# Helicobacter pylori ftsY (Signal recognition particle receptor FtsY)

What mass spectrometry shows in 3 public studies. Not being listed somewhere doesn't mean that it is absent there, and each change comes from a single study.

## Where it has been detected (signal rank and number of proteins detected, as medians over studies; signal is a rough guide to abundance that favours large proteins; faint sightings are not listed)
  cultured cells: #470 of 1100 (3 studies, 450 to 720)

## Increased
  trypsin shaving vs no trypsin, 10 min, unfixed cells — shaving supernatant of live Helicobacter pylori strain J99 cells — 7x (n=4)
  trypsin shaving vs no trypsin, 20 min, unfixed cells — shaving supernatant of live Helicobacter pylori strain J99 cells — 4.6x (n=4)
  trypsin shaving vs no trypsin, 30 min, unfixed cells — shaving supernatant of live Helicobacter pylori strain J99 cells — 12x (n=4)
  trypsin shaving vs no trypsin, 10 min, PFA-fixed cells — shaving supernatant of live Helicobacter pylori strain J99 cells — 2.4x (n=4)
  trypsin shaving vs no trypsin, 30 min, PFA-fixed cells — shaving supernatant of live Helicobacter pylori strain J99 cells — 4.3x (n=4)